BT_2578 – Beta-lactamase-like protein in Bacteroides thetaiotaomicron [Q8A4M1]

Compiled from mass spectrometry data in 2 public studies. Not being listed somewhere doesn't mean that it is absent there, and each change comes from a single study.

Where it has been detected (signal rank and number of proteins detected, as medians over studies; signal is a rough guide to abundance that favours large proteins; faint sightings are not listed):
* cultured cells (Bacteroides thetaiotaomicron with Agathobacter rectalis) — rank 1300 of 2000 (1 study)
* cultured cells — rank 1300 of 2000 (1 study)

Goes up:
* mucin vs glucose as sole carbon source [Bacteroides thetaiotaomicron VPI-5482 cultures in minimal medium]: 2.5-fold (n=3)